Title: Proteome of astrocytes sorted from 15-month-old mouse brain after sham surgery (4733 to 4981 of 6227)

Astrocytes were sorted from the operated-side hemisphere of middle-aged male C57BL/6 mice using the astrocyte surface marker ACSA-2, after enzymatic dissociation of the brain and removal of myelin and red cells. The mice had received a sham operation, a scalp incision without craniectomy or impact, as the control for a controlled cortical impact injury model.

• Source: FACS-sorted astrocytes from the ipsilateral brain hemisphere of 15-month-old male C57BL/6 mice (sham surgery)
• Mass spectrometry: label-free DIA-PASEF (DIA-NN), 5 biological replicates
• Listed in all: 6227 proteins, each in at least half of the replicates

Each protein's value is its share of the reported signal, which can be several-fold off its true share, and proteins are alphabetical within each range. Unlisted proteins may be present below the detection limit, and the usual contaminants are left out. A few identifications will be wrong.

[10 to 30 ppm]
• Aatf [Q9JKX4]
• Acan [Q61282]
• Acat2 [Q8CAY6]
• Actr6 [Q9D864]
• Adar [Q99MU3]
• Adgrb1 [Q3UHD1]
• Afap1l2 [Q5DTU0]
• Ahi1 [Q8K3E5]
• Aifm2 [Q8BUE4]
• Aldh1b1 [Q9CZS1]
• Ankle2 [Q6P1H6]
• Ankrd17 [Q99NH0]
• Ankrd26 [Q811D2]
• Arhgap32 [Q811P8]
• Arhgef10l [A2AWP8]
• Arhgef18 [Q6P9R4]
• Arhgef2 [Q60875]
• Armc6 [Q8BNU0]
• Asap1 [Q9QWY8]
• Asap2 [Q7SIG6]
• Astn1 [Q61137]
• Atf7 [Q8R0S1]
• Atxn1l [P0C7T6]
• Bbs7 [Q8K2G4]
• Bcl10 [Q9Z0H7]
• Bhlhe40 [O35185]
• Birc2 [Q62210]
• Bloc1s5 [Q8R015]
• Bop1 [P97452]
• Cacul1 [Q8R0X2]
• Camkv [Q3UHL1]
• Cand2 [Q6ZQ73]
• Cars2 [Q8BYM8]
• Cast [P51125]
• Cbll1 [Q9JIY2]
• Ccdc97 [Q9DBT3]
• Cd34 [Q64314]
• Cdc123 [Q8CII2]
• Cep41 [Q99NF3]
• Clasrp [Q8CFC7]
• Cluap1 [Q8R3P7]
• Cmas [Q99KK2]
• Cnot10 [Q8BH15]
• Cnot9 [Q9JKY0]
• Cog7 [Q3UM29]
• Commd5 [Q8R395]
• Crtc1 [Q68ED7]
• Csnk1e [Q9JMK2]
• Cwf19l1 [Q8CI33]
• Cyp4f15 [Q8VCA4]
• Cyth3 [O08967]
• D8Ertd738e [Q8R1F0]
• Dach1 [Q9QYB2]
• Dclk2 [Q6PGN3]
• Ddx41 [Q91VN6]
• Dgke [Q9R1C6]
• Dhrs11 [Q3U0B3]
• Dhx16 [G3X8X0]
• Dhx30 [Q99PU8]
• Dnah10 [D3YYQ8]
• Dnajc1 [Q61712]
• Eed [Q921E6]
• Efhc1 [Q9D9T8]
• Ehmt1 [Q5DW34]
• Eif2ak2 [Q03963]
• Ercc1 [P07903]
• Exoc3l4 [Q6DIA2]
• Fam91a1 [Q3UVG3]
• Far1 [Q922J9]
• Farp2 [Q91VS8]
• Fbxo11 [Q7TPD1]
• Fbxw11 [Q5SRY7]
• Fsbp [Q8BKE5]
• Fsd1l [Q8BYN5]
• Gabra2 [P26048]
• Gna12 [P27600]
• Gpatch1 [Q9DBM1]
• Gprin1 [Q3UNH4]
• H1-2 [P15864]
• H6pd [Q8CFX1]
• Herc4 [Q6PAV2]
• Hmbs [P22907]
• Hoga1 [Q9DCU9]
• Homer1 [Q9Z2Y3]
• Hook2 [Q7TMK6]
• Htt [P42859]
• Hycc2 [Q8C729]
• Hykk [Q5U5V2]
• Ift88 [Q61371]
• Ikbkg [O88522]
• Il1rap [Q61730]
• Impdh1 [P50096]
• Ing4 [Q8C0D7]
• Ints5 [Q8CHT3]
• Jpt1 [P97825]
• Kalrn [A2CG49]
• Kank1 [E9Q238]
• Kat7 [Q5SVQ0]
• Katnal1 [Q8K0T4]
• Kdm6a [O70546]
• Kifap3 [P70188]
• Klhl22 [Q99JN2]
• L1cam [P11627]
• L3hypdh [Q9CXA2]
• Lipo3 [Q3UT41]
• Lrig1 [P70193]
• Lrrc23 [O35125]
• Lrrc45 [Q8CIM1]
• Lsm5 [P62322]
• Map3k20 [Q9ESL4]
• Mapk4 [Q6P5G0]
• Mast4 [Q811L6]
• Mbd3 [Q9Z2D8]
• Mbip [Q99LQ1]
• Med16 [Q6PGF3]
• Med25 [Q8VCB2]
• Mettl14 [Q3UIK4]
• Mical3 [Q8CJ19]
• Micu2 [Q8CD10]
• Mob4 [Q6PEB6]
• Mrpl47 [Q8K2Y7]
• Mrps15 [Q9DC71]
• Mrps24 [Q9CQV5]
• Mt-Cyb [P00158]
• Mtco1 [P00397]
• Mthfd2 [P18155]
• Mtnd1 [P03888]
• Myo1b [P46735]
• Myo1e [E9Q634]
• Nat2 [P50295]
• Nbea [Q9EPN1]
• Nck2 [O55033]
• Nckipsd [Q9ESJ4]
• Ndufa4l2 [Q4FZG9]
• Nf2 [P46662]
• Nfrkb [Q6PIJ4]
• Nol4/Nol4l [P60954]
• Nol6 [Q8R5K4]
• Nptx1 [Q62443]
• Nrxn2 [E9Q7X7]
• Nudt10/Nudt11 [P0C027]
• Numbl [O08919]
• Nvl [Q9DBY8]
• Ogfod1 [Q3U0K8]
• Osbpl8 [B9EJ86]
• Pacs2 [Q3V3Q7]
• Parl [Q5XJY4]
• Paxx [Q8K0Y7]
• Pcsk2 [P21661]
• Pde1a [Q61481]
• Pfkfb2 [P70265]
• Pgap1 [Q3UUQ7]
• Phf24 [Q80TL4]
• Phrf1 [A6H619]
• Pi4k2a [Q2TBE6]
• Pik3c3 [Q6PF93]
• Plin4 [O88492]
• Plxna1 [P70206]
• Poglut2 [Q9JHP7]
• Ppat [Q8CIH9]
• Prdm2 [A2A7B5]
• Prkaa1 [Q5EG47]
• Prkcg [P63318]
• Psen1 [P49769]
• Psmb9 [P28076]
• Ptgr1 [Q91YR9]
• Ptk7 [Q8BKG3]
• Q8WUR0 – Protein C19orf12 homolog
• Rab3gap1 [Q80UJ7]
• Rabepk [Q8VCH5]
• Ralgapa1 [Q6GYP7]
• Ramac [Q9CQY2]
• Rasal1 [Q9Z268]
• Rbm24/Rbm38 [D3Z4I3]
• Rbm33 [Q9CXK9]
• Rbx1 [P62878]
• Reep3 [Q99KK1]
• Relch [Q148V7]
• Rere [Q80TZ9]
• Rmc1 [Q8VC42]
• Rnf141 [Q99MB7]
• Rpe [Q8VEE0]
• Rps6ka4 [Q9Z2B9]
• Rrp1 [P56183]
• Sall3 [Q62255]
• Sap30bp [Q02614]
• Sec62 [Q8BU14]
• Sephs2 [P97364]
• Serinc1 [Q9QZI8]
• Ski [Q60698]
• Slain1 [Q68FF7]
• Slc25a42 [Q8R0Y8]
• Slc25a46 [Q9CQS4]
• Slc33a1 [Q99J27]
• Slc35e1 [Q8CD26]
• Snrnp27 [Q8K194]
• Snx17 [Q8BVL3]
• Snx30 [Q8CE50]
• Spag1 [Q80ZX8]
• Spag6 [Q9JLI7]
• Sptlc1 [O35704]
• Stard5 [Q9EPQ7]
• Strbp [Q91WM1]
• Stxbp4 [Q9WV89]
• Suds3 [Q8BR65]
• Syf2 [Q9D198]
• Synrg [Q5SV85]
• Tead1 [P30051]
• Tekt2 [Q922G7]
• Ten1 [Q9D7K2]
• Tle3 [Q08122]
• Tm7sf3 [Q9CRG1]
• Tmem143 [Q8VD26]
• Tmem214 [Q8BM55]
• Tmem47 [Q9JJG6]
• Tmem63b [Q3TWI9]
• Tprg1l [Q9DBS2]
• Traf3 [Q60803]
• Trip10 [Q8CJ53]
• Tsen34 [Q8BMZ5]
• Tspan2 [Q922J6]
• Tspyl1 [O88852]
• Ttc4 [Q8R3H9]
• Ttc8 [Q8VD72]
• Uaca [Q8CGB3]
• Ube2g1 [P62254]
• Ube2q1 [Q7TSS2]
• Ublcp1 [Q8BGR9]
• Ubxn6 [Q99PL6]
• Ugdh [O70475]
• Vps13a [Q5H8C4]
• Vps37b [Q8R0J7]
• Wapl [Q65Z40]
• Wdr45 [Q91VM3]
• Wdr59 [Q8C0M0]
• Wdr83 [Q9DAJ4]
• Wdr89 [Q9D0R9]
• Xpo5 [Q924C1]
• Xrcc1 [Q60596]
• Xxylt1 [Q3U4G3]
• Ythdf1 [P59326]
• Zc3h11a [Q6NZF1]
• Zcchc8 [Q9CYA6]
• Zer1 [Q80ZJ6]
• Znf385a [Q8VD12]
• Znf687 [Q9D2D7]
• Znf830 [Q8R1N0]
• Zng1 [Q8VEH6]
• Zw10 [O54692]